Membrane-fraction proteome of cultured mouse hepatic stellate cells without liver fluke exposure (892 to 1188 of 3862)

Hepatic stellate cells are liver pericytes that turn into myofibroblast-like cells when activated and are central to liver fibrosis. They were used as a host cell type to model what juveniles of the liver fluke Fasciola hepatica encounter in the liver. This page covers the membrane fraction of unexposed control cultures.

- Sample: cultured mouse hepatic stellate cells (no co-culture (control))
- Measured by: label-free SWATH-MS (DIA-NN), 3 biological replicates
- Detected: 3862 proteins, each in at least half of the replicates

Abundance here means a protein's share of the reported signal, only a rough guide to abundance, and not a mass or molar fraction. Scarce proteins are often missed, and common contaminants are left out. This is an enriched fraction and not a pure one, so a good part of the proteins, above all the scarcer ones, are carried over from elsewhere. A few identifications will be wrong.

- Spcs3 (Signal peptidase complex subunit 3) — 0.016%, annotated in: endoplasmic reticulum
- Mcm3 (DNA replication licensing factor MCM3) — 0.016%, annotated in: nucleus and chromosome
- Smu1 (WD40 repeat-containing protein SMU1) — 0.016%, annotated in: cytoplasm and nucleus
- Srprb (Signal recognition particle receptor subunit beta) — 0.016%, annotated in: endoplasmic reticulum
- Eng (Endoglin) — 0.016%, annotated in: cell membrane
- Timm23 (Mitochondrial import inner membrane translocase subunit Tim23) — 0.016%, annotated in: mitochondrion
- Txnl1 (Thioredoxin-like protein 1) — 0.016%, annotated in: cytoplasm and nucleus
- Degs1 (Sphingolipid delta(4)-desaturase DES1) — 0.016%, annotated in: mitochondrion and endoplasmic reticulum
- Rps27l (Small ribosomal subunit protein eS27-like) — 0.016%
- Mrps5 (Small ribosomal subunit protein uS5m) — 0.016%, annotated in: mitochondrion
- Mrps10 (Small ribosomal subunit protein uS10m) — 0.016%, annotated in: mitochondrion
- Ndufb6 (NADH dehydrogenase [ubiquinone] 1 beta subcomplex subunit 6) — 0.016%, annotated in: mitochondrion
- Hibadh (3-hydroxyisobutyrate dehydrogenase, mitochondrial) — 0.016%, annotated in: mitochondrion
- Tomm40 (Mitochondrial import receptor subunit TOM40 homolog) — 0.015%, annotated in: mitochondrion
- F3 (Tissue factor) — 0.015%, annotated in: membrane
- Serpinb6 (Serpin B6) — 0.015%, annotated in: cytoplasm
- Nup37 (Nucleoporin Nup37) — 0.015%, annotated in: chromosome and centromere
- Bri3bp (BRI3-binding protein) — 0.015%, annotated in: mitochondrion
- Slc35a4 — 0.015%
- Sec61a1 (Protein transport protein Sec61 subunit alpha isoform 1) — 0.015%, annotated in: endoplasmic reticulum
- Mrpl17 (Large ribosomal subunit protein bL17m) — 0.015%, annotated in: mitochondrion
- Ahcy (Adenosylhomocysteinase) — 0.015%, annotated in: cytoplasm and melanosome
- Dhrs1 (Dehydrogenase/reductase SDR family member 1) — 0.015%, annotated in: endoplasmic reticulum
- Snrpf (Small nuclear ribonucleoprotein F) — 0.015%, annotated in: cytoplasm and cytosol
- Gtpbp4 (GTP-binding protein 4) — 0.015%, annotated in: nucleus and nucleolus
- Mtx1 (Metaxin-1) — 0.015%, annotated in: mitochondrion
- Yipf3 (Protein YIPF3) — 0.015%, annotated in: cell membrane and Golgi
- Rhog (Rho-related GTP-binding protein RhoG) — 0.015%, annotated in: cell membrane
- Acad9 (Complex I assembly factor ACAD9, mitochondrial) — 0.015%, annotated in: mitochondrion
- Prpf4 (U4/U6 small nuclear ribonucleoprotein Prp4) — 0.015%, annotated in: nucleus
- Hspa13 (Heat shock 70 kDa protein 13) — 0.015%, annotated in: microsome and endoplasmic reticulum
- Pak1ip1 (p21-activated protein kinase-interacting protein 1) — 0.015%, annotated in: nucleus and nucleolus
- Ech1 (Delta(3,5)-Delta(2,4)-dienoyl-CoA isomerase, mitochondrial) — 0.015%, annotated in: mitochondrion and peroxisome
- Hmgcl (Hydroxymethylglutaryl-CoA lyase, mitochondrial) — 0.015%, annotated in: mitochondrion and peroxisome
- Hsph1 (Heat shock protein 105 kDa) — 0.015%, annotated in: cytoplasm and nucleus
- Tmem14c (Transmembrane protein 14C) — 0.015%, annotated in: mitochondrion
- Scpep1 (Retinoid-inducible serine carboxypeptidase) — 0.015%, annotated in: secreted
- Lsm8 (U6 snRNA-associated Sm-like protein LSm8) — 0.015%, annotated in: nucleus
- Mcm5 (DNA replication licensing factor MCM5) — 0.015%, annotated in: nucleus and chromosome
- Psmd8 (26S proteasome non-ATPase regulatory subunit 8) — 0.015%
- Cpsf6 (Cleavage and polyadenylation specificity factor subunit 6) — 0.015%, annotated in: nucleus and nucleoplasm
- Bub3 (Mitotic checkpoint protein BUB3) — 0.015%, annotated in: nucleus and chromosome
- Pum3 (Pumilio homolog 3) — 0.015%, annotated in: nucleus and nucleolus
- Acadvl (Very long-chain specific acyl-CoA dehydrogenase, mitochondrial) — 0.015%, annotated in: mitochondrion
- Cox7c (Cytochrome c oxidase subunit 7C, mitochondrial) — 0.015%, annotated in: mitochondrion
- Psme3 (Proteasome activator complex subunit 3) — 0.015%, annotated in: nucleus and cytoplasm
- Eif3b (Eukaryotic translation initiation factor 3 subunit B) — 0.015%, annotated in: cytoplasm and stress granule
- Tomm70 (Mitochondrial import receptor subunit TOM70) — 0.015%, annotated in: mitochondrion
- Mrps2 (Small ribosomal subunit protein uS2m) — 0.015%, annotated in: mitochondrion
- Ehd2 (EH domain-containing protein 2) — 0.015%, annotated in: cell membrane and membrane
- Tmem11 (Transmembrane protein 11, mitochondrial) — 0.015%, annotated in: mitochondrion
- Eif3g (Eukaryotic translation initiation factor 3 subunit G) — 0.015%, annotated in: cytoplasm and nucleus
- Specc1 (Cytospin-B) — 0.015%, annotated in: nucleus and membrane
- Atp6v1h (V-type proton ATPase subunit H) — 0.015%, annotated in: cytoplasmic vesicle and clathrin-coated vesicle membrane
- Mdh1 (Malate dehydrogenase, cytoplasmic) — 0.015%, annotated in: cytoplasm and cytosol
- Atp6v0a1 (V-type proton ATPase 116 kDa subunit a 1) — 0.014%, annotated in: cytoplasmic vesicle and clathrin-coated vesicle membrane
- Copa (Coatomer subunit alpha) — 0.014%, annotated in: cytoplasm and Golgi
- Col4a1 (Collagen alpha-1(IV) chain) — 0.014%, annotated in: secreted and extracellular space
- Mrpl28 (Large ribosomal subunit protein bL28m) — 0.014%, annotated in: mitochondrion
- Copb2 (Coatomer subunit beta') — 0.014%, annotated in: cytoplasm and cytosol
- Eprs1 (Bifunctional glutamate/proline--tRNA ligase) — 0.014%, annotated in: cytoplasm and cytosol
- P3h4 (Endoplasmic reticulum protein SC65) — 0.014%, annotated in: endoplasmic reticulum
- Eif3d (Eukaryotic translation initiation factor 3 subunit D) — 0.014%, annotated in: cytoplasm
- Cisd2 (CDGSH iron-sulfur domain-containing protein 2) — 0.014%, annotated in: endoplasmic reticulum and mitochondrion
- Taldo1 (Transaldolase) — 0.014%, annotated in: nucleus and cytoplasm
- Fam136a (Protein FAM136A) — 0.014%
- Sdcbp (Syntenin-1) — 0.014%, annotated in: cell junction and focal adhesion
- Ybx3 (Y-box-binding protein 3) — 0.014%, annotated in: cytoplasm and nucleus
- Pex14 (Peroxisomal membrane protein PEX14) — 0.014%, annotated in: peroxisome
- Taco1 (Translational activator of cytochrome c oxidase 1) — 0.014%, annotated in: mitochondrion
- Ddx46 (Probable ATP-dependent RNA helicase DDX46) — 0.014%, annotated in: nucleus and cajal body
- Ehd1 (EH domain-containing protein 1) — 0.014%, annotated in: recycling endosome membrane and early endosome membrane
- Ccdc47 (PAT complex subunit CCDC47) — 0.014%, annotated in: endoplasmic reticulum and rough endoplasmic reticulum membrane
- Sar1b (Small COPII coat GTPase SAR1B) — 0.014%, annotated in: endoplasmic reticulum and Golgi
- Suox (Sulfite oxidase, mitochondrial) — 0.014%, annotated in: mitochondrion
- Romo1 (Reactive oxygen species modulator 1) — 0.014%, annotated in: mitochondrion
- Clint1 (Clathrin interactor 1) — 0.014%, annotated in: cytoplasm and perinuclear region
- Srsf10 (Serine/arginine-rich splicing factor 10) — 0.014%, annotated in: nucleus
- Uqcrq (Cytochrome b-c1 complex subunit 8) — 0.014%, annotated in: mitochondrion
- Tkt (Transketolase) — 0.014%
- Seh1l (Nucleoporin SEH1) — 0.014%, annotated in: chromosome and centromere
- Coa3 (Cytochrome c oxidase assembly factor 3 homolog, mitochondrial) — 0.014%, annotated in: mitochondrion
- Nid2 (Nidogen-2) — 0.014%, annotated in: secreted and extracellular space
- Sacm1l (Phosphatidylinositol-3-phosphatase SAC1) — 0.014%, annotated in: endoplasmic reticulum and Golgi
- Atl2 (Atlastin-2) — 0.014%, annotated in: endoplasmic reticulum
- Mrpl24 (Large ribosomal subunit protein uL24m) — 0.014%, annotated in: mitochondrion
- Ifitm3 (Interferon-induced transmembrane protein 3) — 0.014%, annotated in: cell membrane and late endosome membrane
- Cand1 (Cullin-associated NEDD8-dissociated protein 1) — 0.014%, annotated in: cytoplasm and nucleus
- Lamtor2 (Ragulator complex protein LAMTOR2) — 0.014%, annotated in: late endosome membrane and lysosome
- Psmc2 (26S proteasome regulatory subunit 7) — 0.014%, annotated in: cytoplasm
- Mrpl4 (Large ribosomal subunit protein uL4m) — 0.014%, annotated in: mitochondrion
- Wdr43 (WD repeat-containing protein 43) — 0.014%, annotated in: nucleus and nucleolus
- Psmd11 (26S proteasome non-ATPase regulatory subunit 11) — 0.014%
- Mrpl10 (Large ribosomal subunit protein uL10m) — 0.014%, annotated in: mitochondrion
- Pnn (Pinin) — 0.014%, annotated in: nucleus and cell junction
- Tia1/Tial1 (Cytotoxic granule associated RNA binding protein TIA1) — 0.014%, annotated in: nucleus and cytoplasm
- Dnaja2 (DnaJ homolog subfamily A member 2) — 0.014%, annotated in: membrane
- Mrpl21 (Large ribosomal subunit protein bL21m) — 0.014%, annotated in: mitochondrion
- Naglu (Alpha-N-acetylglucosaminidase) — 0.013%
- Spcs2 (Signal peptidase complex subunit 2) — 0.013%, annotated in: endoplasmic reticulum
- Mapk1 (Mitogen-activated protein kinase 1) — 0.013%, annotated in: cytoplasm and cytoskeleton
- St13 (Hsc70-interacting protein) — 0.013%, annotated in: cytoplasm
- Gar1 (H/ACA ribonucleoprotein complex subunit 1) — 0.013%, annotated in: nucleus and nucleolus
- Psmd12 (26S proteasome non-ATPase regulatory subunit 12) — 0.013%
- Vamp7 (Vesicle-associated membrane protein 7) — 0.013%, annotated in: cytoplasmic vesicle and secretory vesicle membrane
- Bop1 (Ribosome biogenesis protein BOP1) — 0.013%, annotated in: nucleus and nucleolus
- Tagln (Transgelin) — 0.013%, annotated in: cytoplasm
- Ap2a1 (AP-2 complex subunit alpha-1) — 0.013%, annotated in: cell membrane and membrane
- Xpo1 (Exportin-1) — 0.013%, annotated in: cytoplasm and nucleus
- Mrpl18 (Large ribosomal subunit protein uL18m) — 0.013%, annotated in: mitochondrion
- Ilvbl (2-hydroxyacyl-CoA lyase 2) — 0.013%, annotated in: endoplasmic reticulum
- Uchl1 (Ubiquitin carboxyl-terminal hydrolase isozyme L1) — 0.013%, annotated in: cytoplasm and endoplasmic reticulum
- Lsm6 (U6 snRNA-associated Sm-like protein LSm6) — 0.013%, annotated in: cytoplasm and nucleus
- Rbm17 (Splicing factor 45) — 0.013%, annotated in: nucleus
- transcript=maker-scaffold10x_142_pilon-snap-gene-0.84-mRNA-1 — 0.013%
- Aldh6a1 (Methylmalonate-semialdehyde/malonate-semialdehyde dehydrogenase [acylating], mitochondrial) — 0.013%, annotated in: mitochondrion
- Gars1 (Glycine--tRNA ligase) — 0.013%, annotated in: cytoplasm and mitochondrion
- Ubxn4 (UBX domain-containing protein 4) — 0.013%, annotated in: endoplasmic reticulum and nucleus
- Rhot1 (Mitochondrial Rho GTPase 1) — 0.013%, annotated in: mitochondrion
- Ezr (Ezrin) — 0.013%, annotated in: apical cell membrane and cell projection
- Cisd1 (CDGSH iron-sulfur domain-containing protein 1) — 0.013%, annotated in: mitochondrion
- Mrc2 (C-type mannose receptor 2) — 0.013%, annotated in: membrane
- Ykt6 (Synaptobrevin homolog YKT6) — 0.013%, annotated in: cytoplasm and cytosol
- Prpf40a (Pre-mRNA-processing factor 40 homolog A) — 0.013%, annotated in: nucleus
- Copb1 (Coatomer subunit beta) — 0.013%, annotated in: cytoplasm and Golgi
- Psmd14 (26S proteasome non-ATPase regulatory subunit 14) — 0.013%
- Arf6 (ADP-ribosylation factor 6) — 0.013%, annotated in: cytoplasm and cytosol
- Ddx18 (ATP-dependent RNA helicase DDX18) — 0.013%, annotated in: nucleus and nucleolus
- Psmc1 (26S proteasome regulatory subunit 4) — 0.013%, annotated in: cytoplasm and nucleus
- Vars1 (Valine--tRNA ligase) — 0.013%
- Tpt1 (Translationally-controlled tumor protein) — 0.013%, annotated in: cytoplasm
- Sdhc (Succinate dehydrogenase cytochrome b560 subunit, mitochondrial) — 0.013%, annotated in: mitochondrion
- Dazap1 (DAZ-associated protein 1) — 0.013%, annotated in: cytoplasm and nucleus
- Cherp (Calcium homeostasis endoplasmic reticulum protein) — 0.013%, annotated in: cytoplasm and perinuclear region
- Ndufaf7 (Protein arginine methyltransferase NDUFAF7, mitochondrial) — 0.013%, annotated in: mitochondrion
- Mmut (Methylmalonyl-CoA mutase, mitochondrial) — 0.013%, annotated in: mitochondrion and cytoplasm
- Ethe1 (Persulfide dioxygenase ETHE1, mitochondrial) — 0.013%, annotated in: cytoplasm and nucleus
- Rrs1 (Ribosome biogenesis regulatory protein homolog) — 0.013%, annotated in: nucleus and nucleolus
- Tmem30a (Cell cycle control protein 50A) — 0.013%, annotated in: membrane and cell membrane
- Acaca (Acetyl-CoA carboxylase 1) — 0.013%, annotated in: cytoplasm and cytosol
- Kars1 (Lysine--tRNA ligase) — 0.013%, annotated in: cytoplasm and cytosol
- Kpna3 (Importin subunit alpha-4) — 0.013%, annotated in: cytoplasm and nucleus
- Asph (Aspartyl/asparaginyl beta-hydroxylase) — 0.013%, annotated in: endoplasmic reticulum and sarcoplasmic reticulum membrane
- Chmp6 (Charged multivesicular body protein 6) — 0.013%, annotated in: endomembrane system and endosome membrane
- Scamp3 (Secretory carrier-associated membrane protein 3) — 0.013%, annotated in: membrane
- Psen1 (Presenilin-1) — 0.013%, annotated in: endoplasmic reticulum and Golgi
- Mrps30 (Large ribosomal subunit protein mL65) — 0.013%, annotated in: mitochondrion
- Safb (Scaffold attachment factor B1) — 0.013%, annotated in: nucleus
- Fads1 (Acyl-CoA (8-3)-desaturase) — 0.013%, annotated in: endoplasmic reticulum and mitochondrion
- Vmp1 (Vacuole membrane protein 1) — 0.013%, annotated in: endoplasmic reticulum and cell membrane
- Hadh (Hydroxyacyl-coenzyme A dehydrogenase, mitochondrial) — 0.013%, annotated in: mitochondrion and nucleus
- Psma2 (Proteasome subunit alpha type-2) — 0.013%, annotated in: cytoplasm and nucleus
- Coro1b (Coronin-1B) — 0.013%, annotated in: cytoplasm and cytoskeleton
- Npepps (Puromycin-sensitive aminopeptidase) — 0.013%, annotated in: cytoplasm and cytosol
- Fads2 (Acyl-CoA 6-desaturase) — 0.013%, annotated in: endoplasmic reticulum
- Smdt1 (Essential MCU regulator, mitochondrial) — 0.012%, annotated in: mitochondrion
- Ndufs3 (NADH dehydrogenase [ubiquinone] iron-sulfur protein 3, mitochondrial) — 0.012%, annotated in: mitochondrion
- Ppp1r12a (Protein phosphatase 1 regulatory subunit 12A) — 0.012%, annotated in: cytoplasm and cytoskeleton
- Mrps18a (Large ribosomal subunit protein mL66) — 0.012%, annotated in: mitochondrion
- Tmed5 (Transmembrane emp24 domain-containing protein 5) — 0.012%, annotated in: endoplasmic reticulum and Golgi
- Smpd2 (Sphingomyelin phosphodiesterase 2) — 0.012%, annotated in: cell membrane
- Hdlbp (Vigilin) — 0.012%, annotated in: cytoplasm and nucleus
- Fstl1 (Follistatin-related protein 1) — 0.012%, annotated in: secreted
- Mrpl47 (Large ribosomal subunit protein uL29m) — 0.012%, annotated in: mitochondrion
- Dync1h1 (Cytoplasmic dynein 1 heavy chain 1) — 0.012%, annotated in: cytoplasm and cytoskeleton
- Ddx42 (ATP-dependent RNA helicase DDX42) — 0.012%, annotated in: cytoplasm and nucleus
- Phldb2 (Pleckstrin homology-like domain family B member 2) — 0.012%, annotated in: cytoplasm and membrane
- Usp39 (Ubiquitin carboxyl-terminal hydrolase 39) — 0.012%, annotated in: nucleus
- Nucb2 (Nucleobindin-2) — 0.012%, annotated in: cytoplasm and perikaryon
- Rrp12 (RRP12-like protein) — 0.012%, annotated in: nucleus and nucleolus
- Gfer (FAD-linked sulfhydryl oxidase ALR) — 0.012%, annotated in: mitochondrion
- Mesd (LRP chaperone MESD) — 0.012%, annotated in: endoplasmic reticulum
- Nomo1 (BOS complex subunit NOMO1) — 0.012%, annotated in: endoplasmic reticulum
- Mix23 (Protein MIX23) — 0.012%
- Psmb2 (Proteasome subunit beta type-2) — 0.012%, annotated in: cytoplasm and nucleus
- Prps2 (Ribose-phosphate pyrophosphokinase 2) — 0.012%
- Srsf11 (Serine and arginine-rich splicing factor 11) — 0.012%
- Rps24 (Small ribosomal subunit protein eS24) — 0.012%, annotated in: cytoplasm and nucleus
- Nup58 (Nucleoporin p58/p45) — 0.012%, annotated in: nucleus and nuclear pore complex
- Yme1l1 (ATP-dependent zinc metalloprotease YME1L1) — 0.012%, annotated in: mitochondrion
- Fdxr (NADPH:adrenodoxin oxidoreductase, mitochondrial) — 0.012%, annotated in: mitochondrion
- Dctn3 (Dynactin subunit 3) — 0.012%, annotated in: cytoplasm and cytoskeleton
- Tpp1 (Tripeptidyl-peptidase 1) — 0.012%, annotated in: lysosome and melanosome
- Esyt2 (Extended synaptotagmin-2) — 0.012%, annotated in: cell membrane and endoplasmic reticulum
- Hexa (Beta-hexosaminidase subunit alpha) — 0.012%, annotated in: lysosome
- Ndufs8 (NADH dehydrogenase [ubiquinone] iron-sulfur protein 8, mitochondrial) — 0.012%, annotated in: mitochondrion
- transcript=maker-scaffold10x_445_pilon-snap-gene-0.30-mRNA-1 — 0.012%
- Tln1 (Talin-1) — 0.012%, annotated in: cell projection and ruffle membrane
- Hacd3 (Very-long-chain (3R)-3-hydroxyacyl-CoA dehydratase 3) — 0.012%, annotated in: endoplasmic reticulum
- Emc7 (Endoplasmic reticulum membrane protein complex subunit 7) — 0.012%, annotated in: endoplasmic reticulum
- Tubb6 (Tubulin beta-6 chain) — 0.012%, annotated in: cytoplasm and cytoskeleton
- Znf207 (BUB3-interacting and GLEBS motif-containing protein ZNF207) — 0.012%, annotated in: nucleus and chromosome
- Mrpl58 (Large ribosomal subunit protein mL62) — 0.012%, annotated in: mitochondrion
- Utp11 (Probable U3 small nucleolar RNA-associated protein 11) — 0.012%, annotated in: nucleus and nucleolus
- Brd2 (Bromodomain-containing protein 2) — 0.012%, annotated in: nucleus and chromosome
- Sdhd (Succinate dehydrogenase [ubiquinone] cytochrome b small subunit, mitochondrial) — 0.012%, annotated in: mitochondrion
- Mrpl40 (Large ribosomal subunit protein mL40) — 0.012%, annotated in: mitochondrion
- Snap23 (Synaptosomal-associated protein 23) — 0.012%, annotated in: cell membrane and synapse
- Mcm2 (DNA replication licensing factor MCM2) — 0.012%, annotated in: nucleus and chromosome
- Pgam1 (Phosphoglycerate mutase 1) — 0.012%
- Mogs (Mannosyl-oligosaccharide glucosidase) — 0.012%, annotated in: endoplasmic reticulum
- Lyrm4 (LYR motif-containing protein 4) — 0.012%, annotated in: mitochondrion and nucleus
- Eif4g1 (Eukaryotic translation initiation factor 4 gamma 1) — 0.012%, annotated in: cytoplasm and nucleus
- Glrx5 (Glutaredoxin-related protein 5, mitochondrial) — 0.012%, annotated in: mitochondrion
- Gsto1 (Glutathione S-transferase omega-1) — 0.012%, annotated in: cytoplasm and cytosol
- Pelp1 (Proline-, glutamic acid- and leucine-rich protein 1) — 0.012%, annotated in: nucleus and nucleolus
- Ndufv2 (NADH dehydrogenase [ubiquinone] flavoprotein 2, mitochondrial) — 0.012%, annotated in: mitochondrion
- Ndufb4 (NADH dehydrogenase [ubiquinone] 1 beta subcomplex subunit 4) — 0.012%, annotated in: mitochondrion
- Ptpn1 (Tyrosine-protein phosphatase non-receptor type 1) — 0.012%, annotated in: endoplasmic reticulum
- Ndufa6 (NADH dehydrogenase [ubiquinone] 1 alpha subcomplex subunit 6) — 0.012%, annotated in: mitochondrion
- G3bp2 (Ras GTPase-activating protein-binding protein 2) — 0.012%, annotated in: cytoplasm and stress granule
- Hdac2 (Histone deacetylase 2) — 0.012%, annotated in: nucleus and cytoplasm
- Psmc5 (26S proteasome regulatory subunit 8) — 0.012%, annotated in: cytoplasm and nucleus
- Creld2 (Protein disulfide isomerase Creld2) — 0.012%, annotated in: endoplasmic reticulum
- Rhoa (Transforming protein RhoA) — 0.012%, annotated in: cell membrane and cytoplasm
- Capza1 (F-actin-capping protein subunit alpha-1) — 0.012%, annotated in: cytoplasm and cytoskeleton
- Hccs (Holocytochrome c-type synthase) — 0.012%, annotated in: mitochondrion and membrane
- Magt1 (Dolichyl-diphosphooligosaccharide--protein glycosyltransferase subunit MAGT1) — 0.012%, annotated in: cell membrane and endoplasmic reticulum
- Nat10 (RNA cytidine acetyltransferase) — 0.012%, annotated in: nucleus and nucleolus
- Ipo5 (Importin-5) — 0.011%, annotated in: cytoplasm and nucleus
- Snw1 (SNW domain-containing protein 1) — 0.011%, annotated in: nucleus
- Nradd (Death domain-containing membrane protein NRADD) — 0.011%, annotated in: cell membrane and nucleus
- Rer1 (Protein RER1) — 0.011%, annotated in: Golgi
- Fmr1 (Fragile X messenger ribonucleoprotein 1) — 0.011%, annotated in: cytoplasm and cytoplasmic ribonucleoprotein granule
- Raver1 (Ribonucleoprotein PTB-binding 1) — 0.011%, annotated in: nucleus and cytoplasm
- Derl1 (Derlin-1) — 0.011%, annotated in: endoplasmic reticulum
- Mrpl9 (Large ribosomal subunit protein bL9m) — 0.011%, annotated in: mitochondrion
- Acadm (Medium-chain specific acyl-CoA dehydrogenase, mitochondrial) — 0.011%, annotated in: mitochondrion
- Cd82 (CD82 antigen) — 0.011%, annotated in: cell membrane and cytoplasmic vesicle
- Dnajc10 (DnaJ homolog subfamily C member 10) — 0.011%, annotated in: endoplasmic reticulum
- Clcn5 (H(+)/Cl(-) exchange transporter 5) — 0.011%, annotated in: Golgi and endosome membrane
- Emc1 (ER membrane protein complex subunit 1) — 0.011%, annotated in: endoplasmic reticulum
- Ndufa8 (NADH dehydrogenase [ubiquinone] 1 alpha subcomplex subunit 8) — 0.011%, annotated in: mitochondrion
- Nme4 (Nucleoside diphosphate kinase, mitochondrial) — 0.011%, annotated in: mitochondrion
- Ahcyl1 (S-adenosylhomocysteine hydrolase-like protein 1) — 0.011%, annotated in: endoplasmic reticulum and cytoplasm
- Rab6b (Ras-related protein Rab-6B) — 0.011%, annotated in: Golgi and endoplasmic reticulum
- Dpm1 (Dolichol-phosphate mannosyltransferase subunit 1) — 0.011%, annotated in: endoplasmic reticulum
- Atxn2 (Ataxin-2) — 0.011%, annotated in: cytoplasm
- Abce1 (ATP-binding cassette sub-family E member 1) — 0.011%, annotated in: cytoplasm and mitochondrion
- Pycr1 (Pyrroline-5-carboxylate reductase 1, mitochondrial) — 0.011%, annotated in: mitochondrion
- Vps26a (Vacuolar protein sorting-associated protein 26A) — 0.011%, annotated in: cytoplasm and endosome membrane
- Psmc4 (26S proteasome regulatory subunit 6B) — 0.011%, annotated in: cytoplasm and nucleus
- Npc2 (NPC intracellular cholesterol transporter 2) — 0.011%, annotated in: secreted and endoplasmic reticulum
- Pon3 (Serum paraoxonase/lactonase 3) — 0.011%, annotated in: secreted and extracellular space
- Eif3c (Eukaryotic translation initiation factor 3 subunit C) — 0.011%, annotated in: cytoplasm
- Rab5b (Ras-related protein Rab-5B) — 0.011%, annotated in: cell membrane and early endosome membrane
- Eif3h (Eukaryotic translation initiation factor 3 subunit H) — 0.011%, annotated in: cytoplasm
- Mospd2 (Motile sperm domain-containing protein 2) — 0.011%, annotated in: endoplasmic reticulum
- Fip1l1 (Pre-mRNA 3'-end-processing factor FIP1) — 0.011%, annotated in: nucleus
- Glmp (Glycosylated lysosomal membrane protein) — 0.011%, annotated in: lysosome
- Serbp1 (SERPINE1 mRNA-binding protein 1) — 0.011%, annotated in: cytoplasm and nucleus
- Luc7l2 (Putative RNA-binding protein Luc7-like 2) — 0.011%, annotated in: nucleus and nucleoplasm
- Gcdh (Glutaryl-CoA dehydrogenase, mitochondrial) — 0.011%, annotated in: mitochondrion
- Tex264 (Testis-expressed protein 264 homolog) — 0.011%, annotated in: endoplasmic reticulum and cytoplasmic vesicle
- Bcl2l1 (Bcl-2-like protein 1) — 0.011%, annotated in: mitochondrion and nucleus
- Eif2s2 (Eukaryotic translation initiation factor 2 subunit 2) — 0.011%, annotated in: cytoplasm and cytosol
- Ebna1bp2 (Probable rRNA-processing protein EBP2) — 0.011%, annotated in: nucleus and nucleolus
- Glipr2 (Golgi-associated plant pathogenesis-related protein 1) — 0.011%, annotated in: Golgi
- Sfxn1 (Sideroflexin-1) — 0.011%, annotated in: mitochondrion
- Ssbp1 (Single-stranded DNA-binding protein, mitochondrial) — 0.011%, annotated in: mitochondrion
- Rab4b (Ras-related protein Rab-4B) — 0.011%, annotated in: cell membrane and early endosome membrane
- Edc4 (Enhancer of mRNA-decapping protein 4) — 0.011%, annotated in: cytoplasm and p-body
- Ywhah (14-3-3 protein eta) — 0.011%, annotated in: cytoplasm
- Rbm8a (RNA-binding protein 8A) — 0.011%, annotated in: nucleus and cytoplasm
- Gdi2 (Rab GDP dissociation inhibitor beta) — 0.011%, annotated in: cytoplasm and membrane
- Psmd3 (26S proteasome non-ATPase regulatory subunit 3) — 0.011%
- Mrps7 (Small ribosomal subunit protein uS7m) — 0.011%, annotated in: mitochondrion
- Ankrd46 (Ankyrin repeat domain-containing protein 46) — 0.011%, annotated in: membrane
- Nt5dc2 (5'-nucleotidase domain containing 2) — 0.011%
- Las1l (Ribosomal biogenesis protein LAS1L) — 0.011%, annotated in: nucleus and nucleolus
- Xrn2 (5'-3' exoribonuclease 2) — 0.011%, annotated in: nucleus and nucleolus
- Rars1 (Arginine--tRNA ligase, cytoplasmic) — 0.011%, annotated in: cytoplasm and cytosol
- Pml (Protein PML) — 0.011%, annotated in: nucleus and nucleoplasm
- Scd1 (Acyl-CoA desaturase 1) — 0.011%, annotated in: endoplasmic reticulum and microsome membrane
- Ctsl (Procathepsin L) — 0.011%, annotated in: lysosome and apical cell membrane
- Fzd7 (Frizzled-7) — 0.011%, annotated in: cell membrane and endosome membrane
- Parva (Alpha-parvin) — 0.011%, annotated in: cell junction and focal adhesion
- Vps29 (Vacuolar protein sorting-associated protein 29) — 0.011%, annotated in: cytoplasm and membrane
- Ccar2 (Cell cycle and apoptosis regulator protein 2) — 0.011%, annotated in: nucleus and cytoplasm
- Sfxn3 (Sideroflexin-3) — 0.011%, annotated in: mitochondrion
- Csrp1 (Cysteine and glycine-rich protein 1) — 0.011%, annotated in: nucleus
- Gnl3 (Guanine nucleotide-binding protein-like 3) — 0.011%, annotated in: nucleus and nucleolus
- RTRAF (RNA transcription, translation and transport factor protein) — 0.011%, annotated in: nucleus and cytoplasm
- Nup35 (Nucleoporin NUP35) — 0.011%, annotated in: nucleus and nuclear pore complex
- Mrpl37 (Large ribosomal subunit protein mL37) — 0.011%, annotated in: mitochondrion
- Tbrg4 (FAST kinase domain-containing protein 4) — 0.011%, annotated in: mitochondrion
- Nfs1 (Cysteine desulfurase) — 0.011%, annotated in: mitochondrion
- Actbl2 (Beta-actin-like protein 2) — 0.011%, annotated in: cytoplasm and cytoskeleton
- Elob (Elongin-B) — 0.011%, annotated in: nucleus
- Slc12a2 (Solute carrier family 12 member 2) — 0.01%, annotated in: basolateral cell membrane
- Erlin2 (Erlin-2) — 0.01%, annotated in: endoplasmic reticulum
- Ctsa (Lysosomal protective protein) — 0.01%, annotated in: lysosome
- Zfr (Zinc finger RNA-binding protein) — 0.01%, annotated in: nucleus and cytoplasm
- Fam3c (Protein FAM3C) — 0.01%, annotated in: secreted and cytoplasmic vesicle
- Aldh4a1 (Delta-1-pyrroline-5-carboxylate dehydrogenase, mitochondrial) — 0.01%, annotated in: mitochondrion
- Gpt2 (Alanine aminotransferase 2) — 0.01%
- Ppa1 (Inorganic pyrophosphatase) — 0.01%, annotated in: cytoplasm